**Cecal contents metabolites in high-fat-fed 129S6 versus C57BL/6J mice (C18 negative-mode LC-MS)**

Male 129S6 and C57BL/6J mice were fed a 60% fat diet for 12 weeks, and their cecal contents were sampled after a 2-hour fast. C57BL/6J mice are prone to diet-induced obesity and insulin resistance, while 129 strains are resistant. The 129S6 mice came from a different vendor than the C57BL/6J mice, so host genotype, vendor-derived gut microbiota and rearing all differ between the groups. The assay mainly measures fatty acids, oxylipins and bile acids.

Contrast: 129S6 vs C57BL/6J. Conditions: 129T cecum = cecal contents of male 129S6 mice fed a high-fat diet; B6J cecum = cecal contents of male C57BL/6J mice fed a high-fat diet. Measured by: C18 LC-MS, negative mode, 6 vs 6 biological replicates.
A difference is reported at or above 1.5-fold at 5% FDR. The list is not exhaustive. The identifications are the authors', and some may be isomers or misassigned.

Of 63 compounds compared, 16 were higher and 11 lower in “129T cecum” than in “B6J cecum”.

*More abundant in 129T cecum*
molecule,fold change,same direction in
2-Hydroxyhexadecanoic acid,27×,6/6
2-Hydroxystearic acid,25×,6/6
Taurocholic acid,18×,6/6
Taurodeoxycholic acid,17×,6/6
Tauromuricholic acid,13×,6/6
Taurolithocholic acid,7×,6/6
Tauroursodeoxycholic acid,6.9×,6/6
Nonadecanoic acid,4.8×,6/6
Arachidic acid,4.5×,6/6
Pentadecanoic acid,2.9×,6/6
Stearic acid,2.4×,6/6
17-Methylstearic acid,2.4×,6/6
Heptadecanoic acid,1.8×,6/6
2-Hydroxyoleic acid,1.7×,6/6
Eicosanedioic acid,1.6×,6/6
Glucose,1.5×,6/6

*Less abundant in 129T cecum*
name,fold change,same direction in
Docosahexaenoic acid,6.2×,6/6
15-HETE,5.5×,6/6
Arachidonic acid,5.3×,6/6
Eicosapentaenoic acid,4.9×,6/6
Docosapentaenoic acid,3.7×,6/6
Indoleacetic acid,3.5×,6/6
3-Hydroxyoctanoic acid,3.3×,6/6
Eicosatrienoic acid,3.1×,6/6
12-HETE,3×,6/6
4-Hydroxyphenylacetic acid,2.9×,5/6
Adrenic acid,2.6×,6/6

Several taurine-conjugated bile acids (taurocholic, taurodeoxycholic, tauromuricholic, taurolithocholic and tauroursodeoxycholic acids) are higher in the 129S6 cecum, suggesting less bacterial deconjugation. Several polyunsaturated fatty acids and HETEs are lower, as are the microbial aromatic metabolites indoleacetic and 4-hydroxyphenylacetic acids. Vendor-related microbiome differences are part of this contrast and cannot be separated from host genetics.